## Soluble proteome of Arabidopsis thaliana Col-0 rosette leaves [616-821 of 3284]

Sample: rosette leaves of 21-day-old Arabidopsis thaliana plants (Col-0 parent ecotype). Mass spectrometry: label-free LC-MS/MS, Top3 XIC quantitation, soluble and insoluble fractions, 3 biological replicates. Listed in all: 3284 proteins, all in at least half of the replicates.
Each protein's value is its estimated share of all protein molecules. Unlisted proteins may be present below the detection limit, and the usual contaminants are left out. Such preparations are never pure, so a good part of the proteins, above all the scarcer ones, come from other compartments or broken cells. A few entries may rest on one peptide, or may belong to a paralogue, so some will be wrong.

Symbol	Protein	Share (%)	Annotated in
RPL12B	Large ribosomal subunit protein uL11y	0.013	
CBSX3	CBS domain-containing protein CBSX3, mitochondrial	0.013	mitochondrion
DEGP1	Protease Do-like 1, chloroplastic	0.013	plastid and chloroplast
OSCA3.1	Hyperosmolality-gated Ca2+ permeable channel 3.1	0.013	membrane
UBA1	Ubiquitin-activating enzyme E1 1	0.013	
HSP70-17	Heat shock 70 kDa protein 17	0.013	endoplasmic reticulum
ATX1	Copper transport protein ATX1	0.013	cytoplasm and cytosol
PPI1	Proton pump-interactor 1	0.013	cell membrane and endoplasmic reticulum
LIR1	Light-regulated protein 1, chloroplastic	0.013	plastid and chloroplast
RPL22B	Large ribosomal subunit protein eL22z	0.013	
PIP2-1	Aquaporin PIP2-1	0.013	cell membrane
CYTB5-D	Cytochrome B5 isoform D	0.013	endoplasmic reticulum
RPS27AB	Ubiquitin-ribosomal protein eS31y fusion protein	0.013	cytoplasm and nucleus
PGIC	Glucose-6-phosphate isomerase, cytosolic	0.013	cytoplasm
FKBP15-2	Peptidyl-prolyl cis-trans isomerase FKBP15-2	0.013	endoplasmic reticulum
CCT7	T-complex protein 1 subunit eta	0.013	cytoplasm
HS1	Stress-response A/B barrel domain-containing protein HS1	0.013	
CDC48A	Cell division control protein 48 homolog A	0.013	nucleus and cytoplasm
PIN1	Peptidyl-prolyl cis-trans isomerase Pin1	0.013	
ATP1	Probable pterin-4-alpha-carbinolamine dehydratase, chloroplastic	0.013	plastid and chloroplast
At1g67280	Probable lactoylglutathione lyase, chloroplastic	0.013	plastid and chloroplast
ABCI6	ABC transporter I family member 6, chloroplastic	0.013	plastid and chloroplast
RH56	DEAD-box ATP-dependent RNA helicase 56	0.013	nucleus
PGD2	6-phosphogluconate dehydrogenase, decarboxylating 2	0.013	cytoplasm and cytosol
HISN4	Imidazole glycerol phosphate synthase hisHF, chloroplastic	0.013	plastid and chloroplast
RH11	DEAD-box ATP-dependent RNA helicase 11	0.013	
FLA8	Fasciclin-like arabinogalactan protein 8	0.013	cell membrane
SAHH2	Adenosylhomocysteinase 2	0.013	
RPS25E	Small ribosomal subunit protein eS25w	0.013	
rpl32	Large ribosomal subunit protein bL32c	0.013	plastid and chloroplast
At2g20360	NADH dehydrogenase [ubiquinone] 1 alpha subcomplex subunit 9, mitochondrial	0.013	mitochondrion
UP3	Stress-response A/B barrel domain-containing protein UP3	0.013	peroxisome
AGM1	Arabinogalactan O-methyltransferase 1	0.012	Golgi
NAP1;2	Nucleosome assembly protein 1;2	0.012	nucleus and cytoplasm
PAB4	Polyadenylate-binding protein 4	0.012	cytoplasm and nucleus
RPS24B	Small ribosomal subunit protein eS24y	0.012	
FAB2	Stearoyl-[acyl-carrier-protein] 9-desaturase 7, chloroplastic	0.012	plastid and chloroplast
WIN1	Acetylornithine aminotransferase, chloroplastic/mitochondrial	0.012	plastid and chloroplast
RPL10AA	Large ribosomal subunit protein uL1z	0.012	
GPX2	Probable glutathione peroxidase 2	0.012	cytoplasm and cytosol
GRXS12	Monothiol glutaredoxin-S12, chloroplastic	0.012	plastid and chloroplast
TSB1	Tryptophan synthase beta chain 1, chloroplastic	0.012	plastid and chloroplast
At1g08110	Lactoylglutathione lyase	0.012	
GYRA	DNA gyrase subunit A, chloroplastic/mitochondrial	0.012	plastid and chloroplast
PGM2	Probable 2,3-bisphosphoglycerate-independent phosphoglycerate mutase 2	0.012	cytoplasm
RPP2A	Large ribosomal subunit protein P2z	0.012	
PNSL5	Photosynthetic NDH subunit of lumenal location 5, chloroplastic	0.012	plastid and chloroplast
DIM	Delta(24)-sterol reductase	0.012	microsome membrane
At2g21390	Coatomer subunit alpha-2	0.012	cytoplasm and Golgi
GGPPS1	Heterodimeric geranylgeranyl pyrophosphate synthase large subunit 1, chloroplastic	0.012	plastid and chloroplast
TOM9-2	Mitochondrial import receptor subunit TOM9-2	0.012	mitochondrion
At2g27730	Uncharacterized protein At2g27730, mitochondrial	0.012	mitochondrion
ALDH12A1	Delta-1-pyrroline-5-carboxylate dehydrogenase 12A1, mitochondrial	0.012	mitochondrion
CIP1	COP1-interactive protein 1	0.012	cell membrane and cytoplasm
ASP2	Aspartate aminotransferase, cytoplasmic isozyme 1	0.012	cytoplasm
At4g20830	Berberine bridge enzyme-like 19	0.012	secreted and cell wall
GWD3	Phosphoglucan, water dikinase, chloroplastic	0.012	plastid and chloroplast
LTP2	Non-specific lipid-transfer protein 2	0.012	
RGGB	RGG repeats nuclear RNA binding protein B	0.012	nucleus and cytoplasm
CBR2	NADH-cytochrome b5 reductase-like protein	0.012	mitochondrion
VCS	Enhancer of mRNA-decapping protein 4	0.012	cytoplasm and p-body
VHA-a3	V-type proton ATPase subunit a3	0.012	vacuole
At1g60710	Probable aldo-keto reductase 4	0.012	
OOP	Organellar oligopeptidase A, chloroplastic/mitochondrial	0.012	mitochondrion and plastid
RPL5A	Large ribosomal subunit protein uL18z	0.012	cytoplasm and nucleus
PAP3	Probable plastid-lipid-associated protein 3, chloroplastic	0.012	plastid and chloroplast
TIL	Temperature-induced lipocalin-1	0.012	cell membrane and cytoplasm
GSTL2	Glutathione S-transferase L2, chloroplastic	0.012	plastid and chloroplast
TIC55	Protein TIC 55, chloroplastic	0.012	plastid and chloroplast
ATJ3	Chaperone protein dnaJ 3	0.012	membrane
PYL1	Abscisic acid receptor PYL1	0.012	cytoplasm and nucleus
At4g27700	Rhodanese-like domain-containing protein 14, chloroplastic	0.012	plastid and chloroplast
GRF8	14-3-3-like protein G-BOX factor 14 kappa	0.012	nucleus and cytoplasm
PAP12	Probable plastid-lipid-associated protein 12, chloroplastic	0.011	plastid and chloroplast
SBP1	Selenium-binding protein 1	0.011	
RPS24A	Small ribosomal subunit protein eS24z	0.011	
ndhS	NAD(P)H-quinone oxidoreductase subunit S, chloroplastic	0.011	plastid and chloroplast
AHB2	Anaerobic nitrite reductase AHB2	0.011	cytoplasm and nucleus
RPS16C	Small ribosomal subunit protein uS9x	0.011	cytoplasm
At5g08530	NADH dehydrogenase [ubiquinone] flavoprotein 1, mitochondrial	0.011	mitochondrion
CLPC2	Chaperone protein ClpC2, chloroplastic	0.011	plastid and chloroplast
NUCL1	Nucleolin 1	0.011	nucleus and nucleolus
RPL7C	Large ribosomal subunit protein uL30x	0.011	
KPNB1	Importin subunit beta-1	0.011	cytoplasm and nucleus
At1g06690	Uncharacterized oxidoreductase At1g06690, chloroplastic	0.011	plastid and chloroplast
DAPF	Diaminopimelate epimerase, chloroplastic	0.011	plastid and chloroplast
VHA-H	V-type proton ATPase subunit H	0.011	vacuole
CYS6	Cysteine proteinase inhibitor 6	0.011	secreted
ndhU	NAD(P)H-quinone oxidoreductase subunit U, chloroplastic	0.011	plastid and chloroplast
PKP1	Plastidial pyruvate kinase 1, chloroplastic	0.011	plastid and chloroplast
RPL6C	Large ribosomal subunit protein eL6x	0.011	
BTF3	Basic transcription factor 3	0.011	
MPH1	Protein MAINTENANCE OF PSII UNDER HIGH LIGHT 1	0.011	plastid and chloroplast
EMB1467	NADH dehydrogenase [ubiquinone] iron-sulfur protein 1, mitochondrial	0.011	mitochondrion
PAC1	Proteasome subunit alpha type-4-A	0.011	cytoplasm and nucleus
ndhH	NAD(P)H-quinone oxidoreductase subunit H, chloroplastic	0.011	plastid and chloroplast
RPN12A	26S proteasome non-ATPase regulatory subunit 8 homolog A	0.011	
STR1	Thiosulfate/3-mercaptopyruvate sulfurtransferase 1, mitochondrial	0.011	mitochondrion
PGDH1	D-3-phosphoglycerate dehydrogenase 1, chloroplastic	0.011	plastid and chloroplast
ANN2	Annexin D2	0.011	cytoplasm and cytosol
At4g10320	Isoleucine--tRNA ligase, cytoplasmic	0.011	cytoplasm and cytosol
At1g62640	Beta-ketoacyl-[acyl-carrier-protein] synthase III, chloroplastic	0.011	plastid and chloroplast
RHD3	Protein ROOT HAIR DEFECTIVE 3	0.011	endoplasmic reticulum and Golgi
TUBB2	Tubulin beta-2 chain	0.011	cytoplasm and cytoskeleton
BCCP1	Biotin carboxyl carrier protein of acetyl-CoA carboxylase 1, chloroplastic	0.011	plastid and chloroplast
RPL13AB	Large ribosomal subunit protein uL13y	0.011	
CCT5	T-complex protein 1 subunit epsilon	0.011	cytoplasm
RPN11	26S proteasome non-ATPase regulatory subunit 14 homolog	0.011	
At1g74260	Probable phosphoribosylformylglycinamidine synthase, chloroplastic/mitochondrial	0.011	plastid and chloroplast
SRP-54C	Signal recognition particle subunit SRP54 3	0.011	cytoplasm and endoplasmic reticulum
DIT2-1	Dicarboxylate transporter 2.1, chloroplastic	0.011	plastid and chloroplast
RAF1.1	Rubisco accumulation factor 1.1, chloroplastic	0.011	plastid and chloroplast
PDIL1-2	Protein disulfide isomerase-like 1-2	0.011	endoplasmic reticulum
GDPDL3	Glycerophosphodiester phosphodiesterase GDPDL3	0.011	cell membrane
GDH1	Glycine cleavage system H protein 1, mitochondrial	0.011	mitochondrion
OTC	Ornithine transcarbamylase, chloroplastic	0.011	plastid and chloroplast
EMB2761	Threonine--tRNA ligase, chloroplastic/mitochondrial 2	0.011	plastid and chloroplast
RPT1A	26S proteasome regulatory subunit 7 homolog A	0.011	cytoplasm and nucleus
At2g34460	Uncharacterized protein At2g34460, chloroplastic	0.011	plastid and chloroplast
UPL3	E3 ubiquitin-protein ligase UPL3	0.011	
OST48	Dolichyl-diphosphooligosaccharide--protein glycosyltransferase 48 kDa subunit	0.011	endoplasmic reticulum
RHM1	Trifunctional UDP-glucose 4,6-dehydratase/UDP-4-keto-6-deoxy-D-glucose 3,5-epimerase/UDP-4-keto-L-rhamnose-reductase RHM1	0.011	cytoplasm and cytosol
EMB3003	Dihydrolipoyllysine-residue acetyltransferase component 5 of pyruvate dehydrogenase complex, chloroplastic	0.01	plastid and chloroplast
PFP-ALPHA1	Pyrophosphate--fructose 6-phosphate 1-phosphotransferase subunit alpha 1	0.01	cytoplasm
SAL1	3'(2'),5'-bisphosphate nucleotidase 1	0.01	
FMT	Clustered mitochondria protein	0.01	cytoplasm
GRXS15	Monothiol glutaredoxin-S15, mitochondrial	0.01	mitochondrion
CSI1	Protein CELLULOSE SYNTHASE INTERACTIVE 1	0.01	cell membrane and Golgi
At2g02050	NADH dehydrogenase [ubiquinone] 1 beta subcomplex subunit 7	0.01	mitochondrion
LTD	Protein LHCP TRANSLOCATION DEFECT	0.01	plastid and chloroplast
At1g17220	Translation initiation factor IF-2, chloroplastic	0.01	plastid and chloroplast
PDS	15-cis-phytoene desaturase, chloroplastic/chromoplastic	0.01	plastid and chloroplast
GLYR2	Glyoxylate/succinic semialdehyde reductase 2, chloroplastic	0.01	plastid and chloroplast
HSP70-10	Heat shock 70 kDa protein 10, mitochondrial	0.01	mitochondrion
FOLD2	Bifunctional protein FolD 2	0.01	
PVA22	Vesicle-associated protein 2-2	0.01	endoplasmic reticulum
DHQS	3-dehydroquinate synthase, chloroplastic	0.01	plastid and chloroplast
NAD-ME2	NAD-dependent malic enzyme 2, mitochondrial	0.01	mitochondrion
SPP	Stromal processing peptidase, chloroplastic	0.01	plastid and chloroplast
PYRB	Aspartate carbamoyltransferase, chloroplastic	0.01	plastid and chloroplast
HINT1	Adenylylsulfatase HINT1	0.01	peroxisome and plastid
MTACP2	Acyl carrier protein 2, mitochondrial	0.0099	mitochondrion
GSH2	Glutathione synthetase, chloroplastic	0.0099	plastid and chloroplast
PVA12	Vesicle-associated protein 1-2	0.0099	endoplasmic reticulum
CLC2	Clathrin light chain 2	0.0099	cell membrane and cytoplasmic vesicle membrane
CAO	Signal recognition particle 43 kDa protein, chloroplastic	0.0099	plastid and chloroplast
QCR7-1	Cytochrome b-c1 complex subunit 7-1, mitochondrial	0.0099	mitochondrion
FQR1	NAD(P)H dehydrogenase (quinone) FQR1	0.0098	cell membrane
XYLA	Xylose isomerase	0.0098	
At1g29660	GDSL esterase/lipase At1g29660	0.0098	secreted and extracellular space
At5g22580	Stress-response A/B barrel domain-containing protein At5g22580	0.0097	
PSA3	Photosystem I assembly factor PSA3, chloroplastic	0.0097	plastid and chloroplast
AHA2	ATPase 2, plasma membrane-type	0.0097	cell membrane
PAG1	Proteasome subunit alpha type-3	0.0097	cytoplasm and nucleus
LIL3.1	Light-harvesting complex-like protein 3 isotype 1, chloroplastic	0.0096	plastid and chloroplast
GAMMACA2	Gamma carbonic anhydrase 2, mitochondrial	0.0096	mitochondrion
KIN14A	Kinesin-like protein KIN-14A	0.0096	nucleus and cytoplasm
AKR2B	Ankyrin repeat domain-containing protein 2B	0.0096	cytoplasm and nucleus
SDH1-1	Succinate dehydrogenase [ubiquinone] flavoprotein subunit 1, mitochondrial	0.0096	mitochondrion
PETE	Plastocyanin minor isoform, chloroplastic	0.0096	plastid and chloroplast
At2g44920	Thylakoid lumenal 15 kDa protein 1, chloroplastic	0.0096	plastid and chloroplast
SPP2	Probable sucrose-phosphatase 2	0.0096	
RPL36C	Large ribosomal subunit protein eL36x	0.0095	
TIF3F1	Eukaryotic translation initiation factor 3 subunit F	0.0095	cytoplasm
LACS4	Long chain acyl-CoA synthetase 4	0.0095	
DEGP2	Protease Do-like 2, chloroplastic	0.0095	plastid and chloroplast
accD	Acetyl-coenzyme A carboxylase carboxyl transferase subunit beta, chloroplastic	0.0094	plastid and chloroplast
YMF19	ATP synthase protein YMF19	0.0094	mitochondrion
ABCE2	ABC transporter E family member 2	0.0094	membrane
PATROL1	Protein unc-13 homolog	0.0094	cytoplasm and cell membrane
At5g35170	Adenylate kinase 5, chloroplastic	0.0094	plastid and chloroplast
CNX1	Calnexin homolog 1	0.0094	endoplasmic reticulum
VHA-B3	V-type proton ATPase subunit B3	0.0094	vacuole
FKBP12	Peptidyl-prolyl cis-trans isomerase FKBP12	0.0094	cytoplasm
PMD2	Peroxisomal and mitochondrial division factor 2	0.0094	mitochondrion
CRT2	Calreticulin-2	0.0093	endoplasmic reticulum
PKP2	Plastidial pyruvate kinase 2	0.0093	plastid and chloroplast
DHS1	Phospho-2-dehydro-3-deoxyheptonate aldolase 1, chloroplastic	0.0093	plastid and chloroplast
GATB	Glutamyl-tRNA(Gln) amidotransferase subunit B, chloroplastic/mitochondrial	0.0093	mitochondrion and plastid
SHM3	Serine hydroxymethyltransferase 3, chloroplastic	0.0093	plastid and chloroplast
RER4	Protein RETICULATA-RELATED 4, chloroplastic	0.0093	plastid and chloroplast
SPDSYN1	Spermidine synthase 1	0.0093	
RPS7C	Small ribosomal subunit protein eS7x	0.0093	
TIP1-2	Aquaporin TIP1-2	0.0092	vacuole
VDAC3	Mitochondrial outer membrane protein porin 3	0.0092	cell membrane and mitochondrion
RPL39A	Large ribosomal subunit protein eL39z/eL39x	0.0092	
CYP97C1	Carotene epsilon-monooxygenase, chloroplastic	0.0092	plastid and chloroplast
GATA	Glutamyl-tRNA(Gln) amidotransferase subunit A, chloroplastic/mitochondrial	0.0092	mitochondrion and plastid
AIG2B	Protein AIG2 B	0.0092	
GRXS14	Monothiol glutaredoxin-S14, chloroplastic	0.0091	plastid and chloroplast
SYT1	Synaptotagmin-1	0.0091	cell membrane and endosome membrane
psbF	Cytochrome b559 subunit beta	0.0091	plastid and chloroplast
EDD1	Glycine--tRNA ligase, chloroplastic/mitochondrial 2	0.0091	plastid and chloroplast
TIC40	Protein TIC 40, chloroplastic	0.009	plastid and chloroplast
At3g58140	Phenylalanine--tRNA ligase, chloroplastic/mitochondrial	0.009	plastid and chloroplast
CEQORH	Chloroplast envelope quinone oxidoreductase homolog	0.009	plastid and chloroplast
RPS27B	Small ribosomal subunit protein eS27y	0.009	
PNSB1	Photosynthetic NDH subunit of subcomplex B 1, chloroplastic	0.009	plastid and chloroplast
PGD3	6-phosphogluconate dehydrogenase, decarboxylating 3, chloroplastic	0.009	plastid and chloroplast
At4g02580	NADH dehydrogenase [ubiquinone] flavoprotein 2, mitochondrial	0.0089	mitochondrion
At3g13860	Chaperonin CPN60-like 2, mitochondrial	0.0089	mitochondrion
At1g75040	Pathogenesis-related protein 5	0.0089	secreted and extracellular space
TUBB6	Tubulin beta-6 chain	0.0089	cytoplasm and cytoskeleton
RPS3B	Small ribosomal subunit protein uS3y	0.0089	
RPN10	26S proteasome non-ATPase regulatory subunit 4 homolog	0.0089	
CAD7	Cinnamyl alcohol dehydrogenase 7	0.0089	